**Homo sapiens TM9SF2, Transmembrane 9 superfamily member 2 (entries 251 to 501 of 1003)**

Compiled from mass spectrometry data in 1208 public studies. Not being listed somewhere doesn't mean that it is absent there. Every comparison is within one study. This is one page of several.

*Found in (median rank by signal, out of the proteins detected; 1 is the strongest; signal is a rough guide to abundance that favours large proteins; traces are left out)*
sperm | rank 1400 of 5000 (4 studies, 780 to 1700)
iPSC-derived myoblasts | rank 1500 of 5700 (1 study)
acute myeloid leukemia cells | rank 1300 of 4300 (1 study)
MUTZ-3 cells | rank 1200 of 4200 (1 study)
endothelial colony forming cells | rank 1800 of 8300 (1 study)
MDA-MB-415 cells | rank 1200 of 4000 (1 study)
OVCAR-8 cells | rank 1500 of 6000 (3 studies, 950 to 2100)
Mast97 cells | rank 1800 of 8700 (1 study)
cytotrophoblast progenitor cells | rank 1000 of 2900 (1 study)
A673 cells | rank 1500 of 5900 (2 studies, 1400 to 1500)
stem cell-derived cerebral organoids | rank 1400 of 5600 (1 study)
coronary artery endothelial cells | rank 1300 of 4800 (1 study)
T-ALL cells | rank 1700 of 7500 (1 study)
iPS cells | rank 1100 of 3400 (5 studies, 1000 to 1500)
RCC4 cells | rank 1600 of 6300 (1 study)
Huh7 cells (Homo sapiens with Severe acute respiratory syndrome coronavirus 2) | rank 1500 of 5900 (2 studies, 1200 to 1800)
Caco-2 cells (Homo sapiens with Severe acute respiratory syndrome coronavirus 2) | rank 1400 of 5100 (4 studies, 1200 to 2700)
293T cells (Homo sapiens with Severe acute respiratory syndrome coronavirus 2) | rank 1700 of 7600 (1 study)
MV4-11 cells | rank 1600 of 6300 (6 studies, 1200 to 3500)
DU145 cells | rank 1500 of 6200 (2 studies, 1400 to 1700)
bone marrow mesenchymal stromal cells | rank 1400 of 4800 (2 studies, 1300 to 1400)
SCaBER cells | rank 1400 of 5400 (1 study)
MCF-7 cells | rank 1300 of 4700 (27 studies, middle half 1000 to 1700)
induced neurons | rank 1600 of 6400 (5 studies, 1300 to 4300)
ileal surface epithelium | rank 640 of 1100 (1 study)
glioblastoma stem cells | rank 1100 of 2900 (2 studies, 820 to 1300)
Calu-3 cells | rank 1700 of 7400 (2 studies, 1300 to 2100)
endometrial organoids | rank 640 of 1100 (1 study)
HEK293 cells | rank 1500 of 6100 (43 studies, middle half 1400 to 2200)
A375R cells | rank 1500 of 5600 (1 study)
THP-1 cells | rank 1400 of 4800 (16 studies, middle half 1200 to 1800)
HFF-1 cells (Homo sapiens with Human betaherpesvirus 5) | rank 1400 of 5100 (1 study)
MNT-1 cells | rank 1500 of 5800 (2 studies, 970 to 2100)
LS174T cells | rank 1400 of 4700 (2 studies, 1300 to 1500)
293T cells | rank 1500 of 5400 (2 studies, 1200 to 1700)
T-REx-293 cells | rank 1700 of 7100 (2 studies, 1400 to 2000)
ML-2 cells | rank 1500 of 5800 (1 study)
22Rv1 cells | rank 1500 of 6000 (5 studies, 770 to 2900)
breast tumor | rank 1300 of 4100 (7 studies, 630 to 2300)
iPSC-derived midbrain dopaminergic neurons | rank 1700 of 6800 (2 studies, 800 to 2500)
RD cells | rank 1800 of 7700 (2 studies, 1700 to 1800)
RH36 cells | rank 1300 of 4300 (1 study)
GP2d cells | rank 1600 of 6200 (1 study)
HAP1 cells | rank 1700 of 7100 (10 studies, middle half 1400 to 2000)
air-liquid interface bronchial epithelial cultures (Homo sapiens with Rhinovirus C) | rank 890 of 1900 (1 study)
maternal-fetal contact region | rank 710 of 1200 (1 study)
oral squamous cell carcinoma | rank 1400 of 4600 (1 study)
SK-HEP-1 cells | rank 1200 of 3600 (1 study)
Huh7 cells (Homo sapiens with SARS coronavirus) | rank 1600 of 6500 (1 study)
esophagus | rank 1600 of 5800 (3 studies, 760 to 1600)
BT-20 cells | rank 1600 of 6000 (2 studies, 1500 to 1700)
DKFZ-BT66 cells | rank 1500 of 5700 (1 study)
Flp-In T-REx 293 cells | rank 1900 of 8300 (1 study)
MO3.13 cells | rank 1000 of 2400 (2 studies, 500 to 1500)
A549-ACE2 cells | rank 1500 of 5700 (3 studies, 1300 to 1600)
MCF10A cells | rank 1500 of 5600 (9 studies, middle half 1300 to 1700)
UM-UC-3 cells | rank 1300 of 4100 (2 studies, 1300 to 1400)
SK-OV-3 cells | rank 1400 of 4800 (3 studies, 1300 to 1600)
IGROV1 cells | rank 1500 of 5200 (1 study)
honeycomb cyst airway | rank 1200 of 3500 (1 study)
C-28/I2 cells | rank 1300 of 3800 (1 study)
SGBS preadipocytes | rank 1100 of 2600 (1 study)
NCI-H1975 cells | rank 1500 of 5500 (2 studies, 1400 to 1600)
synovial fibroblasts | rank 1600 of 6000 (1 study)
LUHMES cells | rank 1400 of 4700 (2 studies, 800 to 2100)
HFFF2 cells (Homo sapiens with Human betaherpesvirus 5) | rank 1700 of 6800 (1 study)
ABC-1 cells | rank 1200 of 3300 (1 study)
peripheral blood mononuclear cells | rank 1600 of 6100 (4 studies, 1100 to 3200)
KBM-7 cells | rank 1800 of 7500 (1 study)
NB4 cells | rank 1500 of 4900 (2 studies, 1400 to 1500)
THP-1 cells (Homo sapiens with Mycobacterium marinum) | rank 1200 of 3100 (1 study)
ovarian clear cell carcinoma cells | rank 1600 of 6100 (1 study)
HSC-6 cells | rank 1200 of 3200 (1 study)
cultured breast cell line | rank 1800 of 6900 (1 study)
HUVEC-CS cells | rank 1600 of 5900 (1 study)
Caki-1 cells | rank 1200 of 3400 (1 study)
melanoma | rank 1800 of 7300 (3 studies, 1200 to 2400)
H4 cells | rank 1500 of 5100 (1 study)
ovarian tumor | rank 1800 of 7300 (3 studies, 1200 to 2600)
cervical squamous cell carcinoma cells | rank 1700 of 6300 (1 study)
MKN cells | rank 1000 of 2200 (1 study)
T cells | rank 1400 of 4200 (6 studies, 1300 to 2100)
liver | rank 1500 of 4800 (18 studies, middle half 1300 to 1900)
astrocytes | rank 1300 of 4000 (3 studies, 890 to 1900)
IMR-32 cells | rank 1200 of 3200 (1 study)
THP-1 cells (Homo sapiens with Semliki Forest virus) | rank 1500 of 4900 (1 study)
kidney organoids | rank 1300 of 3800 (2 studies, 950 to 1700)
MM.1S cells | rank 1600 of 5900 (7 studies, 810 to 4100)
thrombus | rank 750 of 1200 (1 study)
gingival fibroblasts (Homo sapiens with Human alphaherpesvirus 1) | rank 1500 of 5200 (1 study)
occipital artery | rank 1400 of 4200 (1 study)
VM-Cub-1 cells | rank 1100 of 2400 (1 study)
blood neutrophils | rank 1300 of 3900 (8 studies, middle half 1200 to 1500)
AsPC-1 cells | rank 1400 of 4000 (3 studies, 900 to 2400)
cardiac microtissue | rank 1200 of 3300 (1 study)
PeTa cells | rank 1300 of 3700 (1 study)
aortic endothelial cells | rank 1700 of 6100 (2 studies)
glioblastoma cells | rank 1700 of 6400 (5 studies, 850 to 3100)
A549-hACE2 cells (Homo sapiens with Severe acute respiratory syndrome coronavirus 2) | rank 1800 of 6700 (1 study)
Hep3B2.1-7 cells | rank 1800 of 6600 (1 study)
Caco-2 cells | rank 1500 of 4900 (6 studies, 1100 to 4200)
SKM-1 cells | rank 1700 of 6000 (1 study)
iPSC-derived microglia | rank 1500 of 4800 (4 studies, 1400 to 2500)
leukemic stem/progenitor cells | rank 1900 of 7800 (1 study)
iPSC-derived neural cells | rank 2000 of 8300 (1 study)
testis | rank 1600 of 5700 (1 study)
HPAC cells | rank 1100 of 2400 (3 studies, 430 to 1100)
BLM cells | rank 1900 of 7700 (1 study)
trophoblast stem cells | rank 1600 of 5200 (2 studies, 1300 to 1800)
MelJuSo cells | rank 1600 of 5000 (2 studies, 1200 to 1900)
SCC-25 cells | rank 1200 of 3300 (1 study)
Tig120 fibroblasts | rank 1300 of 3500 (1 study)
skin organoid epidermis | rank 1800 of 7100 (1 study)
A549-hACE2 cells | rank 1800 of 6700 (1 study)
CaOV3 cells | rank 1600 of 5000 (1 study)
paraganglioma | rank 1300 of 3500 (1 study)
UT-7 cells | rank 1700 of 5900 (1 study)
Calu-3 cells (Homo sapiens with Severe acute respiratory syndrome coronavirus 2) | rank 1900 of 7400 (4 studies, 1500 to 2100)
iris | rank 1200 of 2800 (1 study)
skeletal muscle myotubes | rank 1300 of 3600 (1 study)
SW48 cells | rank 1300 of 3400 (1 study)
SW1710 cells | rank 1100 of 2500 (1 study)
HCCLM3 cells | rank 1700 of 5800 (1 study)
1BR3-hTERT cells | rank 1900 of 7400 (1 study)
SW480 and SW620 cells | rank 1400 of 3700 (1 study)
skin mast cells | rank 1200 of 2900 (1 study)
THP-1 macrophages | rank 1600 of 4800 (8 studies, middle half 1100 to 1700)
Huh7 cells (Homo sapiens with MERS coronavirus) | rank 1900 of 6900 (1 study)
EOL-1 cells | rank 1700 of 5900 (1 study)
MDA-MB-231 cells | rank 1500 of 4700 (35 studies, middle half 1300 to 2100)
pelvis | rank 1700 of 5400 (1 study)
U937 cells | rank 1700 of 5400 (6 studies, 1200 to 2500)
colorectal cancer organoids | rank 1800 of 6200 (3 studies, 1500 to 2100)
CHLA-266 cells | rank 1200 of 2700 (1 study)
Jurkat cells | rank 1800 of 6500 (14 studies, middle half 1800 to 3000)
SNU-387 cells | rank 1800 of 6300 (2 studies, 1800 to 1900)
BPH1 cells | rank 910 of 1600 (1 study)
HaCaT cells (Homo sapiens with Human alphaherpesvirus 1) | rank 1900 of 6600 (1 study)
NCM460 cells | rank 840 of 1300 (1 study)
OECM-1 cells | rank 1900 of 6700 (1 study)
cardiac fibroblasts | rank 1300 of 3200 (2 studies, 900 to 1700)
SEM cells | rank 2100 of 8100 (1 study)
lung | rank 1700 of 5300 (6 studies, 870 to 2000)
KG-1a cells | rank 1800 of 6000 (1 study)
T24 cells | rank 1500 of 4400 (4 studies, 1200 to 2000)
LM2 cells | rank 2000 of 7400 (1 study)
lung tumor | rank 1600 of 4700 (5 studies, 920 to 2100)
DLD-1 cells | rank 1500 of 4200 (8 studies, middle half 1400 to 1500)
pancreatic β-like cell spheroids | rank 1100 of 2400 (1 study)
macrophages | rank 1400 of 3600 (2 studies, 1300 to 1500)
SKOV3-IP1 cells | rank 1800 of 6300 (1 study)
breast cell lines | rank 1100 of 2300 (1 study)
H460 cells | rank 1600 of 4800 (2 studies, 1500 to 1700)
microglia | rank 2000 of 7200 (1 study)
metastatic tumor | rank 1100 of 2100 (1 study)
valve interstitial cells | rank 2000 of 7600 (1 study)
OCI-AML2 cells | rank 1700 of 5200 (2 studies, 1600 to 1800)
foreskin fibroblasts | rank 1300 of 3000 (3 studies, 600 to 2500)
embryonic stem cells | rank 2000 of 7200 (5 studies, 1200 to 2900)
TEX cells | rank 1900 of 6800 (1 study)
NCI-H23 cells | rank 1800 of 6100 (2 studies, 1500 to 2100)
primary hepatocytes | rank 1700 of 5400 (2 studies, 1700 to 1800)
sonicate fluid | rank 1200 of 2700 (1 study)
lung adenocarcinoma cells | rank 2000 of 7100 (2 studies, 1700 to 2300)
ACHN cells | rank 1400 of 3400 (1 study)
Caki-2 cells | rank 1300 of 3300 (1 study)
cerebral organoids | rank 1900 of 6800 (5 studies, 930 to 4200)
RS4;11 cells | rank 1800 of 5800 (1 study)
HFF-1 cells (Homo sapiens with Monkeypox virus) | rank 1300 of 3000 (1 study)
HEK293T cells (Homo sapiens with Severe acute respiratory syndrome coronavirus 2) | rank 1700 of 5200 (1 study)
kidney cortex | rank 1600 of 4600 (2 studies, 1300 to 1900)
Huh-7 Lunet cells | rank 1200 of 2700 (1 study)
RERF-LC-KJ cells | rank 1400 of 3300 (1 study)
HCT116 cells | rank 1700 of 5300 (33 studies, middle half 1300 to 2000)
MEG-01 cells | rank 2000 of 7300 (2 studies, 1900 to 2200)
N/TERT keratinocytes | rank 1600 of 4700 (1 study)
urothelial tumor cells | rank 1500 of 3700 (1 study)
SH-SY5Y cells | rank 2100 of 7300 (14 studies, middle half 1800 to 2600)
urothelial tumoroids | rank 1500 of 3800 (1 study)
LNCaP cells | rank 1900 of 6100 (6 studies, 1600 to 3200)
fibroblasts (Homo sapiens with human cytomegalovirus) | rank 2000 of 6600 (1 study)
adrenal gland | rank 1900 of 6300 (3 studies, 960 to 2200)
differentiated neurons | rank 1400 of 3200 (1 study)
epidermal keratinocytes | rank 1400 of 3400 (2 studies, 840 to 2000)
tonsil | rank 1500 of 3600 (2 studies, 1200 to 1700)
myotubes | rank 1500 of 3700 (2 studies)
SaOS-2 cells | rank 1800 of 5400 (2 studies, 1300 to 2200)
A375 cells | rank 1900 of 6000 (13 studies, middle half 1600 to 2000)
H226 cells | rank 1400 of 3100 (1 study)
cholangiocytes | rank 2100 of 7500 (1 study)
Huh7 xenograft tumor (Homo sapiens with Mus musculus) | rank 1600 of 4400 (1 study)
MCF7-TR cells | rank 1400 of 3100 (1 study)
OCI-AML5 cells | rank 1900 of 5900 (1 study)
BJ-5ta cells | rank 2000 of 6400 (1 study)
neuroblastoma cells | rank 1500 of 3800 (1 study)
peripheral blood leukocytes | rank 1600 of 4100 (1 study)
WI-38 cells | rank 1200 of 2500 (1 study)
ovary | rank 1500 of 3600 (2 studies, 1400 to 1500)
tumor pericytes | rank 1900 of 5600 (1 study)
HepAD38 cells | rank 1600 of 4400 (1 study)
circulating osteoprogenitor cells | rank 1300 of 2900 (1 study)
HEK293 Flp-In cells | rank 2300 of 8400 (1 study)
LP-1 cells | rank 2300 of 8100 (1 study)
cancer-associated fibroblasts | rank 2000 of 6700 (2 studies, 1300 to 2800)
AC16 cells | rank 2000 of 6500 (2 studies, 1400 to 2600)
KMS-34 cells | rank 1700 of 4700 (1 study)
CCRF-CEM cells | rank 1500 of 3600 (1 study)
activated CD4+ T cells | rank 1500 of 3400 (1 study)
epidermis | rank 1100 of 1900 (1 study)
endometrium | rank 1600 of 4000 (1 study)
ReN-derived astrocytes | rank 1200 of 2300 (1 study)
adrenal medulla | rank 1200 of 2400 (1 study)
adipose tissue mast cells | rank 1400 of 3000 (1 study)
skin | rank 1600 of 4200 (6 studies, 1100 to 2700)
HFF-1 cells | rank 1700 of 4700 (4 studies, 1500 to 2400)
SK-N-SH cells (Homo sapiens with Japanese encephalitis virus) | rank 1400 of 3200 (1 study)
RPMI-8226 cells | rank 2000 of 6200 (2 studies, 1900 to 2100)
intestine | rank 1200 of 2200 (1 study)
RPE1 cells | rank 1700 of 4600 (3 studies, 1700 to 1800)
LOUCY cells | rank 1500 of 3600 (1 study)
KARPAS-45 cells | rank 1500 of 3400 (1 study)
midbrain organoids | rank 2000 of 6300 (1 study)
WaGa cells (Homo sapiens with Merkel cell polyomavirus) | rank 1700 of 4200 (1 study)
hepatocytes | rank 1500 of 3500 (7 studies, 790 to 2100)
RPTEC/TERT1 cells | rank 1500 of 3300 (2 studies, 1200 to 1800)
small airway | rank 1300 of 2600 (1 study)
iPSC-derived cortical neurons | rank 1900 of 5500 (2 studies, 1200 to 2600)
Hs 766T cells | rank 1300 of 2400 (2 studies)
MOLT-16 cells | rank 1500 of 3400 (1 study)
podocytes | rank 1300 of 2700 (2 studies, 1300 to 1400)
GAMG cells | rank 2200 of 7000 (2 studies, 1300 to 3000)
skin fibroblasts | rank 1700 of 4400 (7 studies, 560 to 5500)
Panc-1 cells | rank 2100 of 6600 (5 studies, 950 to 2900)
mobilized peripheral blood CD34+ cells | rank 2400 of 8300 (1 study)
AML cells | rank 2000 of 5800 (4 studies, 1600 to 2700)
hTERT-BJ-5ta fibroblasts | rank 1300 of 2300 (1 study)
thyroid | rank 1200 of 2100 (2 studies)
tumor-associated macrophages | rank 1800 of 4700 (2 studies, 1000 to 2500)
A549 cells (Homo sapiens with Influenza A virus) | rank 2200 of 7100 (4 studies, 1200 to 2700)
mesangial cells | rank 2200 of 6800 (1 study)
monocytes | rank 1400 of 2800 (1 study)
iPSC-derived macrophages | rank 1800 of 4500 (4 studies, 560 to 2000)
SK-MEL-2 cells | rank 2100 of 6600 (1 study)
HPAF-II cells | rank 1600 of 3800 (2 studies, 1600 to 1700)
temporal artery | rank 1700 of 4200 (1 study)
iPSC-derived cardiomyocytes | rank 2100 of 6000 (7 studies, 720 to 2400)
fibroblasts | rank 2000 of 5700 (6 studies, 770 to 3000)
NCI-H2030 cells | rank 2000 of 5600 (2 studies, 1800 to 2200)
MIA PaCa-2 cells | rank 2000 of 5600 (10 studies, middle half 1500 to 2300)
kidney tubulointerstitium | rank 2200 of 6800 (1 study)
thoracic aorta | rank 2200 of 6800 (1 study)